# GOLPH3L, Golgi phosphoprotein 3-like in Bos taurus [A6H7F6]

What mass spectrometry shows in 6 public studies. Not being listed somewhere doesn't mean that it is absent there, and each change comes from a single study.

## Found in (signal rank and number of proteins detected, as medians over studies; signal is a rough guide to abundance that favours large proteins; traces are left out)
• submandibular gland — rank 1500 of 3100 (1 study)
• milk somatic cells — rank 1000 of 1500 (1 study)
• anterior pituitary — rank 2200 of 3800 (1 study)
• testis — rank 2700 of 4400 (1 study)
• arcuate nucleus — rank 2700 of 4300 (1 study)
• kidney — rank 3600 of 5200 (1 study)